# Docosanol

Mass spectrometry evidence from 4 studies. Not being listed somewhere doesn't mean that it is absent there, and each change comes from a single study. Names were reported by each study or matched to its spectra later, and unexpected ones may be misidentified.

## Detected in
- leaf (Lactuca sativa) — 2 studies
- blood serum (Homo sapiens) — 1 study
- cultured cells (Staphylococcus aureus) — 1 study

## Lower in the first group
- VISA mutant 2 vs parent strain MM66 — cells of Staphylococcus aureus hVISA strain MM66 — 2.6x (n=3)
- VISA mutant 3 vs parent strain MM66 — cells of Staphylococcus aureus hVISA strain MM66 — 2.9x (n=3)